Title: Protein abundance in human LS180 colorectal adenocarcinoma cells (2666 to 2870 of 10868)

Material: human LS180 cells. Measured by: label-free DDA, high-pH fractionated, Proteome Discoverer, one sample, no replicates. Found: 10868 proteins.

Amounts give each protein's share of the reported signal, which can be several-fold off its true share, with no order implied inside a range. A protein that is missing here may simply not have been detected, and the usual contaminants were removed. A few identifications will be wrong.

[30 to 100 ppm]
• AATF [Q9NY61]
• ABHD12 [Q8N2K0]
• ABI1 [Q8IZP0]
• ABRAXAS2 [Q15018]
• ACAP2 [Q15057]
• ACBD5 [Q5T8D3]
• AFG2B [Q9BVQ7]
• AGPAT5 [Q9NUQ2]
• ANKLE2 [Q86XL3]
• ANLN [Q9NQW6]
• APOOL [Q6UXV4]
• ARAP1 [Q96P48]
• ATAD2 [Q6PL18]
• ATP5F1EP2 [Q5VTU8]
• ATP6V0D1 [P61421]
• BCS1L [Q9Y276]
• BRD8 [Q9H0E9]
• CCDC51 [Q96ER9]
• CD151 [P48509]
• CDC23 [Q9UJX2]
• CEP170B [Q9Y4F5]
• CETN2 [P41208]
• CHCHD6 [Q9BRQ6]
• CHD1L [Q86WJ1]
• CHD8 [Q9HCK8]
• CHMP1A [Q9HD42]
• CISD2 [Q8N5K1]
• CNOT10 [Q9H9A5]
• CNOT9 [Q92600]
• COG2 [Q14746]
• COG3 [Q96JB2]
• CTSZ [Q9UBR2]
• CYP20A1 [Q6UW02]
• CYP51A1 [Q16850]
• DBT [P11182]
• DCPS [Q96C86]
• DEPTOR [Q8TB45]
• DHRS7B [Q6IAN0]
• DHX16 [O60231]
• DNASE2 [O00115]
• DPP4 [P27487]
• DUS3L [Q96G46]
• EARS2 [Q5JPH6]
• EEPD1 [Q7L9B9]
• EMC2 [Q15006]
• ESF1 [Q9H501]
• EVPL [Q92817]
• EXOSC4 [Q9NPD3]
• EXOSC7 [Q15024]
• F11R [Q9Y624]
• FAHD1 [Q6P587]
• FBLIM1 [Q8WUP2]
• FECH [P22830]
• FKBP15 [Q5T1M5]
• FKBP9 [O95302]
• FMR1 [Q06787]
• FN3KRP [Q9HA64]
• FYTTD1 [Q96QD9]
• GHITM [Q9H3K2]
• GK [P32189]
• GLA [P06280]
• GLYR1 [Q49A26]
• GOLGA5 [Q8TBA6]
• GPRC5A [Q8NFJ5]
• GSTM3 [P21266]
• GSTT1 [P30711]
• GTF3C3 [Q9Y5Q9]
• HDAC6 [Q9UBN7]
• HELZ2 [Q9BYK8]
• HIP1 [O00291]
• HIP1R [O75146]
• IGBP1 [P78318]
• INPPL1 [O15357]
• IPO8 [O15397]
• IRS2 [Q9Y4H2]
• ITPRID2 [P28290]
• KDM2A [Q9Y2K7]
• KGD4 [P82909]
• KIAA2013 [Q8IYS2]
• LAS1L [Q9Y4W2]
• LEO1 [Q8WVC0]
• LRPAP1 [P30533]
• LRSAM1 [Q6UWE0]
• LSM14B [Q9BX40]
• LXN [Q9BS40]
• LZTFL1 [Q9NQ48]
• MACROD1 [Q9BQ69]
• MAGT1 [Q9H0U3]
• METTL26 [Q96S19]
• MICALL2 [Q8IY33]
• MRM3 [Q9HC36]
• MRPL14 [Q6P1L8]
• MRPL48 [Q96GC5]
• MRPL57 [Q9BQC6]
• MRPS10 [P82664]
• MRPS16 [Q9Y3D3]
• MRPS2 [Q9Y399]
• MRPS23 [Q9Y3D9]
• MRPS5 [P82675]
• MST1R [Q04912]
• MTPAP [Q9NVV4]
• NAPG [Q99747]
• NDRG2 [Q9UN36]
• NDUFA8 [P51970]
• NDUFAF4 [Q9P032]
• NDUFB7 [P17568]
• NDUFS5 [O43920]
• NELFE [P18615]
• NFS1 [Q9Y697]
• NIPSNAP3A [Q9UFN0]
• NME3 [Q13232]
• NOL9 [Q5SY16]
• NPTN [Q9Y639]
• NT5DC2 [Q9H857]
• NTMT1 [Q9BV86]
• NUMB [P49757]
• OSBPL1A [Q9BXW6]
• PACSIN3 [Q9UKS6]
• PAK4 [O96013]
• PARN [O95453]
• PFDN6 [O15212]
• PHAX [Q9H814]
• PIEZO1 [Q92508]
• PIGS [Q96S52]
• PIH1D1 [Q9NWS0]
• PIK3R4 [Q99570]
• PLCG1 [P19174]
• PLCH1 [Q4KWH8]
• PODXL [O00592]
• POGZ [Q7Z3K3]
• POLA2 [Q14181]
• POLR1B [Q9H9Y6]
• POLR3A [O14802]
• PPHLN1 [Q8NEY8]
• PPIL2 [Q13356]
• PPIL4 [Q8WUA2]
• PPIP5K2 [O43314]
• PPP1R2 [P41236]
• PPP2R5E [Q16537]
• PPP4R2 [Q9NY27]
• PPP6C [O00743]
• PROS1 [P07225]
• PTER [Q96BW5]
• PTPN6 [P29350]
• PTRH2 [Q9Y3E5]
• PURB [Q96QR8]
• QTRT1 [Q9BXR0]
• RAB1B [Q9H0U4]
• RALBP1 [Q15311]
• RBBP9 [O75884]
• RBM3 [P98179]
• RBPJ [Q06330]
• REXO4 [Q9GZR2]
• RHEB [Q15382]
• RNF123 [Q5XPI4]
• RNGTT [O60942]
• RPS6KA4 [O75676]
• RRP8 [O43159]
• SCAF11 [Q99590]
• SCCPDH [Q8NBX0]
• SDF2L1 [Q9HCN8]
• SDSL [Q96GA7]
• SLC44A1 [Q8WWI5]
• SMARCB1 [Q12824]
• SNX27 [Q96L92]
• SORBS2 [O94875]
• SPECC1L [Q69YQ0]
• SPRYD4 [Q8WW59]
• STX12 [Q86Y82]
• STX4 [Q12846]
• STXBP1 [P61764]
• TACO1 [Q9BSH4]
• TAOK3 [Q9H2K8]
• TERF2 [Q15554]
• TFB2M [Q9H5Q4]
• THOC6 [Q86W42]
• TM9SF1 [O15321]
• TMED5 [Q9Y3A6]
• TMEM205 [Q6UW68]
• TMX2 [Q9Y320]
• TOPBP1 [Q92547]
• TRAM1 [Q15629]
• TRIM26 [Q12899]
• TRIM56 [Q9BRZ2]
• TRMT2A [Q8IZ69]
• TTC4 [O95801]
• UBFD1 [O14562]
• UBR2 [Q8IWV8]
• UBXN1 [Q04323]
• USP15 [Q9Y4E8]
• USP34 [Q70CQ2]
• VARS2 [Q5ST30]
• VIRMA [Q69YN4]
• VPS11 [Q9H270]
• VPS13B [Q7Z7G8]
• VPS33B [Q9H267]
• VPS36 [Q86VN1]
• VPS50 [Q96JG6]
• VPS53 [Q5VIR6]
• WASHC4 [Q2M389]
• WDFY1 [Q8IWB7]
• WDR13 [Q9H1Z4]
• WIZ [O95785]
• ZNF579 [Q8NAF0]
• ZNF687 [Q8N1G0]